## Chlorocebus sabaeus Eukaryotic translation initiation factor 2B subunit gamma (EIF2B3)

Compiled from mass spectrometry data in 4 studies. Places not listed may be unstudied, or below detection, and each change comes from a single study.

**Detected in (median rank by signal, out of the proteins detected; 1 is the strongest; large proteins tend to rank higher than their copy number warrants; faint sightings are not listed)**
• COS-7 cells | no. 1900 of 7900 (1 study)
• Vero E6 cells | no. 1900 of 5100 (2 studies, 1700 to 2100)
• Vero E6 cells (Chlorocebus sabaeus with Severe acute respiratory syndrome coronavirus 2) | no. 1800 of 4400 (3 studies, 1700 to 2800)